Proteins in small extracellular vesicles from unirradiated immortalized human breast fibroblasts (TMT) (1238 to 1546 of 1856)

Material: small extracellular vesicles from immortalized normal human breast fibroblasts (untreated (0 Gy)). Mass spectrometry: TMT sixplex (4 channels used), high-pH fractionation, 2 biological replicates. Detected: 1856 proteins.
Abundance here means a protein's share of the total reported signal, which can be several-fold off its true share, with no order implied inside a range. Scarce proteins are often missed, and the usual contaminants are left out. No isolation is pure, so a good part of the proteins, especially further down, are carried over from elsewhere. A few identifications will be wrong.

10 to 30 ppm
Adhesion G protein-coupled receptor E5 (ADGRE5) | known location: cell membrane and secreted
Aminoacyl tRNA synthase complex-interacting multifunctional protein 1 (AIMP1) | known location: nucleus and cytoplasm
Aflatoxin B1 aldehyde reductase member 2 (AKR7A2) | known location: mitochondrion and Golgi
Mitochondrial 10-formyltetrahydrofolate dehydrogenase (ALDH1L2) | known location: mitochondrion
N-acetylglucosamine-6-phosphate deacetylase (AMDHD2)
Anthrax toxin receptor 1 (ANTXR1) | known location: cell membrane and cell projection
DNA repair nuclease/redox regulator APEX1 (APEX1) | known location: nucleus and nucleolus
Rho GDP-dissociation inhibitor 1 (ARHGDIA) | known location: cytoplasm
Rho guanine nucleotide exchange factor 1 (ARHGEF1) | known location: cytoplasm and membrane
Atlastin-1 (ATL1) | known location: endoplasmic reticulum and Golgi
Calcium-transporting ATPase type 2C member 1 (ATP2C1) | known location: Golgi
Beta-1,4-galactosyltransferase 1 (B4GALT1) | known location: Golgi and cell membrane
BAG family molecular chaperone regulator 3 (BAG3) | known location: nucleus and cytoplasm
Barrier-to-autointegration factor (BANF1) | known location: nucleus and chromosome
B-cell receptor-associated protein 29 (BCAP29) | known location: endoplasmic reticulum
Golgi-resident adenosine 3',5'-bisphosphate 3'-phosphatase (BPNT2) | known location: Golgi
Complement C1q tumor necrosis factor-related protein 3 (C1QTNF3) | known location: secreted
Coiled-coil domain-containing protein 22 (CCDC22) | known location: endosome and cytoplasm
Hsp90 co-chaperone Cdc37 (CDC37) | known location: cytoplasm
Cadherin-13 (CDH13) | known location: cell membrane and cytoplasm
Cadherin-2 (CDH2) | known location: cell membrane and sarcolemma
Cofilin-2 (CFL2) | known location: nucleus and cytoplasm
Chordin-like protein 1 (CHRDL1) | known location: secreted
Cytoskeleton-associated protein 5 (CKAP5) | known location: cytoplasm and cytoskeleton
Conserved oligomeric Golgi complex subunit 3 (COG3) | known location: Golgi
Coronin-1B (CORO1B) | known location: cytoplasm and cytoskeleton
RNA polymerase-associated protein CTR9 homolog (CTR9) | known location: nucleus
Deoxycytidine kinase (DCK) | known location: nucleus
Dynactin subunit 4 (DCTN4) | known location: cytoplasm and cytoskeleton
ATP-dependent RNA helicase DDX19B (DDX19B) | known location: cytoplasm and nucleus
Probable ATP-dependent RNA helicase DDX20 (DDX20) | known location: cytoplasm and nucleus
DnaJ homolog subfamily B member 6 (DNAJB6) | known location: cytoplasm and perinuclear region
DNA (cytosine-5)-methyltransferase 1 (DNMT1) | known location: nucleus
Dedicator of cytokinesis protein 1 (DOCK1) | known location: cytoplasm and membrane
Dedicator of cytokinesis protein 10 (DOCK10) | known location: nucleus and cytoplasm
Dynein light chain Tctex-type 1 (DYNLT1) | known location: Golgi and cytoplasm
Eukaryotic translation elongation factor 1 epsilon-1 (EEF1E1) | known location: cytoplasm and cytosol
Translation initiation factor eIF2B subunit alpha (EIF2B1) | known location: cytoplasm and cytosol
Translation initiation factor eIF2B subunit beta (EIF2B2) | known location: cytoplasm and cytosol
Eukaryotic translation initiation factor 2 subunit 2 (EIF2S2) | known location: cytoplasm and cytosol
Eukaryotic translation initiation factor 4H (EIF4H) | known location: cytoplasm and perinuclear region
Eukaryotic translation initiation factor 5A-1 (EIF5A) | known location: cytoplasm and nucleus
Elongator complex protein 1 (ELP1) | known location: cytoplasm and nucleus
Endoglin (ENG) | known location: cell membrane
Epoxide hydrolase 1 (EPHX1) | known location: microsome membrane and endoplasmic reticulum
Endoplasmic reticulum-Golgi intermediate compartment protein 1 (ERGIC1) | known location: endoplasmic reticulum and Golgi
Exocyst complex component 1 (EXOC1) | known location: midbody and midbody ring
Protein FAM3C (FAM3C) | known location: secreted and cytoplasmic vesicle
Phenylalanine--tRNA ligase beta subunit (FARSB) | known location: cytoplasm
NADPH:adrenodoxin oxidoreductase, mitochondrial (FDXR) | known location: mitochondrion
Four and a half LIM domains protein 2 (FHL2) | known location: cytoplasm and nucleus
Fin bud initiation factor homolog (FIBIN) | known location: secreted and Golgi
Ketosamine-3-kinase (FN3KRP)
Glutamate--cysteine ligase regulatory subunit (GCLM)
Guanine nucleotide-binding protein subunit alpha-13 (GNA13) | known location: cell membrane and melanosome
Guanine nucleotide-binding protein G(i) subunit alpha-1 (GNAI1) | known location: nucleus and cytoplasm
Golgin subfamily A member 7 (GOLGA7) | known location: Golgi
Glutathione peroxidase 3 (GPX3) | known location: secreted
Probable glutathione peroxidase 8 (GPX8) | known location: membrane
Hydroxyacyl-coenzyme A dehydrogenase, mitochondrial (HADH) | known location: mitochondrion
Trifunctional enzyme subunit alpha, mitochondrial (HADHA) | known location: mitochondrion
Trifunctional enzyme subunit beta, mitochondrial (HADHB) | known location: mitochondrion and endoplasmic reticulum
Hexokinase-1 (HK1) | known location: mitochondrion and cytoplasm
Signal peptide peptidase (HM13) | known location: endoplasmic reticulum and membrane
GTPase HRas (HRAS) | known location: cell membrane and Golgi
Insulin-like growth factor 2 mRNA-binding protein 3 (IGF2BP3) | known location: nucleus and cytoplasm
Insulin-like growth factor-binding protein 3 (IGFBP3) | known location: secreted and nucleus
Inhibin beta E chain (INHBE) | known location: secreted
Importin-11 (IPO11) | known location: cytoplasm and nucleus
E3 ubiquitin-protein ligase Itchy homolog (ITCH) | known location: cell membrane and cytoplasm
Kinesin light chain 2 (KLC2) | known location: cytoplasm and cytoskeleton
Glutathione S-transferase LANCL1 (LANCL1) | known location: cytoplasm and cell membrane
Leupaxin (LPXN) | known location: cytoplasm and cell junction
E3 ubiquitin-protein transferase MAEA (MAEA) | known location: cytoplasm and nucleus
Melanoma-associated antigen C1 (MAGEC1) | known location: cytoplasm
MAP7 domain-containing protein 1 (MAP7D1) | known location: cytoplasm and cytoskeleton
Mitogen-activated protein kinase 3 (MAPK3) | known location: cytoplasm and nucleus
Matrilin-2 (MATN2) | known location: secreted
NAD-dependent malic enzyme, mitochondrial (ME2) | known location: mitochondrion
Protein MON2 homolog (MON2) | known location: early endosome membrane
Helicase MOV-10 (MOV10) | known location: cytoplasm and p-body
Mas-related G-protein coupled receptor member F (MRGPRF) | known location: cell membrane
E3 ubiquitin-protein ligase MYCBP2 (MYCBP2) | known location: nucleus and cell projection
N-alpha-acetyltransferase 50 (NAA50) | known location: cytoplasm and nucleus
E3 ubiquitin-protein ligase NEDD4 (NEDD4) | known location: cytoplasm and nucleus
Pro-neuregulin-1, membrane-bound isoform (NRG1) | known location: cell membrane and secreted
Cytosolic purine 5'-nucleotidase (NT5C2) | known location: cytoplasm and cytosol
Nuclear pore complex protein Nup205 (NUP205) | known location: nucleus and nuclear pore complex
Nuclear transport factor 2 (NUTF2) | known location: cytoplasm and cytosol
Out at first protein homolog (OAF)
Overexpressed in colon carcinoma 1 protein (OCC1)
Protein O-GlcNAcase (OGA) | known location: nucleus and cytoplasm
UDP-N-acetylglucosamine--peptide N-acetylglucosaminyltransferase 110 kDa subunit (OGT) | known location: nucleus and cytoplasm
Poly [ADP-ribose] polymerase 1 (PARP1) | known location: chromosome and nucleus
Protocadherin-7 (PCDH7) | known location: cell membrane
Prenylcysteine oxidase 1 (PCYOX1) | known location: lysosome
PDZ and LIM domain protein 7 (PDLIM7) | known location: cytoplasm and cytoskeleton
Profilin-2 (PFN2) | known location: cytoplasm and cytoskeleton
Phosphoglucomutase-1 (PGM1) | known location: cytoplasm
Phosphoacetylglucosamine mutase (PGM3)
Prohibitin 1 (PHB1) | known location: mitochondrion and nucleus
Phosphorylase b kinase regulatory subunit beta (PHKB) | known location: cell membrane
14 kDa phosphohistidine phosphatase (PHPT1) | known location: cytoplasm
Phospholipase A-2-activating protein (PLAA) | known location: nucleus and cytoplasm
Placenta-specific protein 9 (PLAC9) | known location: secreted
Phospholipid transfer protein (PLTP) | known location: secreted and nucleus
Protein PML (PML) | known location: nucleus and nucleoplasm
DNA-directed RNA polymerases I and III subunit RPAC1 (POLR1C) | known location: nucleus and nucleolus
DNA-directed RNA polymerase II subunit RPB3 (POLR2C) | known location: nucleus
Serine/threonine-protein phosphatase PP1-beta catalytic subunit (PPP1CB) | known location: cytoplasm and nucleus
Peroxiredoxin-2 (PRDX2) | known location: cytoplasm
Transcriptional regulator protein Pur-beta (PURB) | known location: nucleus
Rab3 GTPase-activating protein catalytic subunit (RAB3GAP1) | known location: cytoplasm and endoplasmic reticulum
Ras-related protein Rab-5A (RAB5A) | known location: cell membrane and early endosome membrane
DNA repair protein RAD50 (RAD50) | known location: nucleus and chromosome
Radixin (RDX) | known location: cell membrane and cytoplasm
Serine/threonine-protein kinase RIO2 (RIOK2) | known location: cytoplasm
E3 ubiquitin-protein ligase RNF149 (RNF149) | known location: membrane
Ribonuclease P protein subunit p30 (RPP30) | known location: nucleus and nucleolus
U3 small nucleolar RNA-interacting protein 2 (RRP9) | known location: nucleus and nucleolus
Spliceosome associated factor 3, U4/U6 recycling protein (SART3) | known location: nucleus and nucleoplasm
Ribosome maturation protein SBDS (SBDS) | known location: cytoplasm and nucleus
Secretory carrier-associated membrane protein 2 (SCAMP2) | known location: Golgi and recycling endosome membrane
Sex hormone-binding globulin (SHBG) | known location: secreted
Monocarboxylate transporter 4 (SLC16A3) | known location: cell membrane and basolateral cell membrane
Metal cation symporter ZIP14 (SLC39A14) | known location: cell membrane and apical cell membrane
SWI/SNF-related matrix-associated actin-dependent regulator of chromatin subfamily D member 2 (SMARCD2) | known location: nucleus
SWI/SNF-related matrix-associated actin-dependent regulator of chromatin subfamily E member 1 (SMARCE1) | known location: nucleus
Structural maintenance of chromosomes protein 1A (SMC1A) | known location: nucleus and chromosome
Structural maintenance of chromosomes protein 3 (SMC3) | known location: nucleus and chromosome
U2 small nuclear ribonucleoprotein A' (SNRPA1) | known location: nucleus
Small nuclear ribonucleoprotein Sm D1 (SNRPD1) | known location: cytoplasm and cytosol
Beta-2-syntrophin (SNTB2) | known location: membrane and cytoplasmic vesicle
Sorting nexin-8 (SNX8) | known location: early endosome membrane
Superoxide dismutase [Cu-Zn] (SOD1) | known location: cytoplasm and nucleus
SPRY domain-containing protein 7 (SPRYD7)
Spermidine synthase (SRM)
Lupus La protein (SSB) | known location: nucleus
Signal transducer and activator of transcription 3 (STAT3) | known location: cytoplasm and nucleus
Striatin-3 (STRN3) | known location: cytoplasm and membrane
Syntaxin-8 (STX8) | known location: membrane
Transcription elongation factor SPT5 (SUPT5H) | known location: nucleus
Surfeit locus protein 4 (SURF4) | known location: endoplasmic reticulum and Golgi
Synaptic vesicle glycoprotein 2A (SV2A) | known location: presynapse and cytoplasmic vesicle
Protein-glutamine gamma-glutamyltransferase 2 (TGM2) | known location: cytoplasm and cytosol
Thyroid hormone receptor-associated protein 3 (THRAP3) | known location: nucleus and nucleoplasm
Cell cycle control protein 50A (TMEM30A) | known location: membrane and cell membrane
Trafficking protein particle complex subunit 3 (TRAPPC3) | known location: Golgi and endoplasmic reticulum
Vacuolar protein sorting-associated protein 33A (VPS33A) | known location: cytoplasmic vesicle and late endosome membrane
Vacuolar protein sorting-associated protein 37B (VPS37B) | known location: late endosome membrane

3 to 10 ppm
Acetoacetyl-CoA synthetase (AACS) | known location: cytoplasm and cytosol
Multidrug resistance-associated protein 1 (ABCC1) | known location: cell membrane and basolateral cell membrane
Golgi resident protein GCP60 (ACBD3) | known location: Golgi and mitochondrion
Alpha-adducin (ADD1) | known location: cytoplasm and cytoskeleton
RAC-alpha serine/threonine-protein kinase (AKT1) | known location: cytoplasm and nucleus
Amine oxidase [copper-containing] 3 (AOC3) | known location: cell membrane
Gamma-secretase subunit APH-1A (APH1A) | known location: endoplasmic reticulum and Golgi
RNA helicase aquarius (AQR) | known location: nucleus and nucleoplasm
ADP-ribosylation factor 6 (ARF6) | known location: cytoplasm and cytosol
Brefeldin A-inhibited guanine nucleotide-exchange protein 1 (ARFGEF1) | known location: cytoplasm and perinuclear region
AT-rich interactive domain-containing protein 1A (ARID1A) | known location: nucleus
ADP-ribosylation factor-like protein 2 (ARL2) | known location: mitochondrion and cytoplasm
Aspartyl/asparaginyl beta-hydroxylase (ASPH) | known location: endoplasmic reticulum and sarcoplasmic reticulum membrane
Sarcoplasmic/endoplasmic reticulum calcium ATPase 2 (ATP2A2) | known location: endoplasmic reticulum and sarcoplasmic reticulum membrane
Renin receptor (ATP6AP2) | known location: endoplasmic reticulum and lysosome
Ataxin-2 (ATXN2) | known location: cytoplasm
BET1 homolog (BET1) | known location: endoplasmic reticulum and Golgi
BCL2/adenovirus E1B 19 kDa protein-interacting protein 3 (BNIP3) | known location: mitochondrion
18S rRNA (guanine-N(7))-methyltransferase (BUD23) | known location: nucleus and nucleoplasm
eIF5-mimic protein 2 (BZW1)
Adenylyl cyclase-associated protein 2 (CAP2) | known location: cell membrane
Macrophage-capping protein (CAPG) | known location: nucleus and cytoplasm
Caveolin-2 (CAV2) | known location: nucleus and cytoplasm
Coiled-coil domain-containing protein 6 (CCDC6) | known location: cytoplasm and cytoskeleton
Coiled-coil domain-containing protein 93 (CCDC93) | known location: early endosome
Chromodomain-helicase-DNA-binding protein 4 (CHD4) | known location: nucleus and cytoplasm
Charged multivesicular body protein 4b (CHMP4B) | known location: cytoplasm and cytosol
Charged multivesicular body protein 6 (CHMP6) | known location: endomembrane system and endosome membrane
Calcineurin B homologous protein 1 (CHP1) | known location: nucleus and cytoplasm
CCR4-NOT transcription complex subunit 2 (CNOT2) | known location: cytoplasm and nucleus
Collagen alpha-5(IV) chain (COL4A5) | known location: secreted and extracellular space
Catechol O-methyltransferase (COMT) | known location: cytoplasm and cell membrane
Copine-2 (CPNE2) | known location: cytoplasm and nucleus
Alpha-crystallin B chain (CRYAB) | known location: cytoplasm and nucleus
Cystatin-C (CST3) | known location: secreted
DDB1- and CUL4-associated factor 1 (DCAF1) | known location: cytoplasm and nucleus
N(G),N(G)-dimethylarginine dimethylaminohydrolase 1 (DDAH1)
Disco-interacting protein 2 homolog B (DIP2B) | known location: cell projection and dendrite
Exosome complex exonuclease RRP44 (DIS3) | known location: cytoplasm and nucleus
Dickkopf-related protein 3 (DKK3) | known location: secreted
DnaJ homolog subfamily B member 4 (DNAJB4) | known location: cytoplasm and cell membrane
DnaJ homolog subfamily C member 3 (DNAJC3) | known location: endoplasmic reticulum
Deoxyribonuclease-1-like 1 (DNASE1L1) | known location: endoplasmic reticulum
Dual specificity protein phosphatase 14 (DUSP14)
Elongin-B (ELOB) | known location: nucleus
Ephrin type-A receptor 5 (EPHA5) | known location: cell membrane and cell projection
Exocyst complex component 2 (EXOC2) | known location: midbody and midbody ring
Exocyst complex component 5 (EXOC5) | known location: cytoplasm and midbody
Exocyst complex component 6B (EXOC6B)
Coagulation factor XII (F12) | known location: secreted
Protocadherin Fat 4 (FAT4) | known location: membrane
Peptidyl-prolyl cis-trans isomerase FKBP4 (FKBP4) | known location: cytoplasm and cytosol
RNA-binding protein FXR1 (FXR1) | known location: cytoplasm and cytoplasmic ribonucleoprotein granule
Ras GTPase-activating protein-binding protein 1 (G3BP1) | known location: cytoplasm and cytosol
Growth arrest-specific protein 6 (GAS6) | known location: secreted
GDP-mannose 4,6 dehydratase (GMDS)
Guanine nucleotide-binding protein G(q) subunit alpha (GNAQ) | known location: cell membrane and Golgi
Eukaryotic peptide chain release factor GTP-binding subunit ERF3A (GSPT1)
Glutathione S-transferase kappa 1 (GSTK1) | known location: peroxisome
Glutathione S-transferase P (GSTP1) | known location: cytoplasm and mitochondrion
Histidine--tRNA ligase, cytoplasmic (HARS1) | known location: cytoplasm
Protein HEG homolog 1 (HEG1) | known location: cell membrane and cell junction
Heparan-alpha-glucosaminide N-acetyltransferase (HGSNAT) | known location: lysosome
HLA class I histocompatibility antigen, B alpha chain (HLA-B) | known location: cell membrane and endoplasmic reticulum
Heterogeneous nuclear ribonucleoprotein A0 (HNRNPA0) | known location: nucleus
Heterogeneous nuclear ribonucleoprotein F (HNRNPF) | known location: nucleus and nucleoplasm
Heterogeneous nuclear ribonucleoprotein R (HNRNPR) | known location: nucleus and microsome
Antiviral innate immune response effector IFIT1 (IFIT1) | known location: cytoplasm
Interleukin-6 receptor subunit beta (IL6ST) | known location: cell membrane and secreted
Potassium channel subfamily K member 2 (KCNK2) | known location: cell membrane and endoplasmic reticulum
BTB/POZ domain-containing protein KCTD12 (KCTD12) | known location: presynaptic cell membrane and postsynaptic cell membrane
Kinesin-like protein KIF11 (KIF11) | known location: cytoplasm and cytoskeleton
Kinesin-like protein KIF1B (KIF1B) | known location: cytoplasm and cytoskeleton
LINE-1 retrotransposable element ORF1 protein (L1RE1) | known location: nucleus and nucleolus
Ragulator complex protein LAMTOR1 (LAMTOR1) | known location: lysosome and late endosome membrane
Leucine-rich repeat flightless-interacting protein 1 (LRRFIP1) | known location: nucleus and cytoplasm
Alpha-mannosidase 2C1 (MAN2C1) | known location: cytoplasm
Microtubule-associated protein RP/EB family member 2 (MAPRE2) | known location: cytoplasm and cytoskeleton
Major facilitator superfamily domain-containing protein 8 (MFSD8) | known location: endosome membrane and lysosome
[F-actin]-monooxygenase MICAL1 (MICAL1) | known location: cytoplasm and cytoskeleton
Multiple inositol polyphosphate phosphatase 1 (MINPP1) | known location: endoplasmic reticulum and secreted
Muskelin (MKLN1) | known location: cytoplasm and cytosol
Myeloid leukemia factor 2 (MLF2) | known location: cytoplasm and nucleus
3-mercaptopyruvate sulfurtransferase (MPST) | known location: cytoplasm and mitochondrion
DNA mismatch repair protein Msh2 (MSH2) | known location: nucleus and chromosome
Hepatocyte growth factor-like protein (MST1) | known location: secreted
Unconventional myosin-Va (MYO5A)
Nicotinamide phosphoribosyltransferase (NAMPT) | known location: nucleus and cytoplasm
Alpha-soluble NSF attachment protein (NAPA) | known location: cell membrane
Neural cell adhesion molecule 2 (NCAM2) | known location: cell membrane
Nectin-3 (NECTIN3) | known location: cell membrane and postsynaptic cell membrane
Obg-like ATPase 1 (OLA1) | known location: cytoplasm and nucleus
Ubiquitin thioesterase OTUB1 (OTUB1) | known location: cytoplasm
PDZ and LIM domain protein 5 (PDLIM5) | known location: postsynaptic density and presynapse
Membrane-associated progesterone receptor component 1 (PGRMC1) | known location: microsome membrane and smooth endoplasmic reticulum membrane
Membrane-associated progesterone receptor component 2 (PGRMC2) | known location: membrane and nucleus
Phosphatidylinositol 3-kinase regulatory subunit beta (PIK3R2)
Perilipin-3 (PLIN3) | known location: lipid droplet and endosome membrane
Podocalyxin (PODXL) | known location: apical cell membrane and cell projection
DNA-directed RNA polymerase I subunit RPA1 (POLR1A) | known location: nucleus and nucleolus
Palmitoyl-protein thioesterase 1 (PPT1) | known location: lysosome and secreted
Serine/threonine-protein kinase PRP4 homolog (PRP4K) | known location: nucleus and chromosome
Presenilin-1 (PSEN1) | known location: endoplasmic reticulum and Golgi
Proteasome subunit beta type-10 (PSMB10) | known location: cytoplasm and nucleus
26S proteasome non-ATPase regulatory subunit 4 (PSMD4)
26S proteasome non-ATPase regulatory subunit 5 (PSMD5)
Proteasome activator complex subunit 4 (PSME4) | known location: cytoplasm and cytosol
Receptor-type tyrosine-protein phosphatase F (PTPRF) | known location: membrane
Ras-related protein Rab-1B (RAB1B) | known location: cytoplasm and membrane
Ras-related protein Rab-23 (RAB23) | known location: cell membrane and cytoplasm
Ras-related protein Rab-27A (RAB27A) | known location: membrane and melanosome
Ras-related protein Rab-34 (RAB34) | known location: cytoplasm and Golgi
Ras-related protein Rab-9A (RAB9A) | known location: cell membrane and endoplasmic reticulum
Ras-related protein Ral-B (RALB) | known location: cell membrane and midbody
Protein RER1 (RER1) | known location: Golgi
Rho-associated protein kinase 1 (ROCK1) | known location: cytoplasm and cytoskeleton
Secernin-1 (SCRN1) | known location: cytoplasm
Protein transport protein Sec24A (SEC24A) | known location: cytoplasmic vesicle and copii-coated vesicle membrane
Septin-10 (SEPTIN10) | known location: cytoplasm and cytoskeleton
Splicing factor, proline- and glutamine-rich (SFPQ) | known location: nucleus and cytoplasm
High affinity copper uptake protein 1 (SLC31A1) | known location: cell membrane and early endosome membrane
Serine/threonine-protein kinase SMG1 (SMG1) | known location: nucleus and cytoplasm
Synaptosomal-associated protein 23 (SNAP23) | known location: cell membrane and synapse
Small nuclear ribonucleoprotein-associated proteins B and B' (SNRPB) | known location: cytoplasm and cytosol
Small nuclear ribonucleoprotein E (SNRPE) | known location: cytoplasm and cytosol
Spartin (SPART) | known location: cytoplasm and midbody
Protein spinster homolog 1 (SPNS1) | known location: lysosome and mitochondrion
Signal peptide peptidase-like 2B (SPPL2B) | known location: cell membrane and Golgi
FACT complex subunit SSRP1 (SSRP1) | known location: nucleus and nucleolus
Signal transducing adapter molecule 2 (STAM2) | known location: cytoplasm and early endosome membrane
Metalloreductase STEAP2 (STEAP2) | known location: endosome membrane and cell membrane
Striatin (STRN) | known location: cytoplasm and membrane
Syntaxin-4 (STX4) | known location: cell membrane and cell projection
TATA-binding protein-associated factor 2N (TAF15) | known location: nucleus and cytoplasm
Transforming growth factor beta-1-induced transcript 1 protein (TGFB1I1) | known location: cell junction and focal adhesion
Transmembrane emp24 domain-containing protein 5 (TMED5) | known location: endoplasmic reticulum and Golgi
Transmembrane protein 87A (TMEM87A) | known location: cell membrane and Golgi
EKC/KEOPS complex subunit TP53RK (TP53RK) | known location: cytoplasm and nucleus
Trafficking protein particle complex subunit 8 (TRAPPC8) | known location: Golgi
TRIO and F-actin-binding protein (TRIOBP) | known location: nucleus and cytoplasm
Tetraspanin-10 (TSPAN10) | known location: cell membrane
Elongation factor Tu, mitochondrial (TUFM) | known location: mitochondrion
Thioredoxin domain-containing protein 5 (TXNDC5) | known location: endoplasmic reticulum
Ubiquitin-like modifier-activating enzyme 6 (UBA6)
Ubiquitin-conjugating enzyme E2 L3 (UBE2L3) | known location: nucleus and cytoplasm
E3 ubiquitin-protein ligase UBR1 (UBR1) | known location: cytoplasm and cytosol
E3 ubiquitin-protein ligase UBR5 (UBR5) | known location: nucleus and cytoplasm
Uridine-cytidine kinase 2 (UCK2)
Protein unc-45 homolog A (UNC45A) | known location: cytoplasm and perinuclear region
Ubiquitin carboxyl-terminal hydrolase 24 (USP24)
Ubiquitin carboxyl-terminal hydrolase 47 (USP47) | known location: cytoplasm
Vacuolar protein sorting-associated protein 8 homolog (VPS8) | known location: early endosome
Vesicle transport through interaction with t-SNAREs homolog 1A (VTI1A) | known location: cytoplasmic vesicle and Golgi
WASH complex subunit 5 (WASHC5) | known location: cytoplasm and cytosol
Protein wntless homolog (WLS) | known location: Golgi and cytoplasmic vesicle membrane
Exportin-4 (XPO4) | known location: cytoplasm and nucleus
Exportin-5 (XPO5) | known location: nucleus and cytoplasm
Tyrosine--tRNA ligase, cytoplasmic (YARS1) | known location: cytoplasm and nucleus
Protein zwilch homolog (ZWILCH) | known location: chromosome and centromere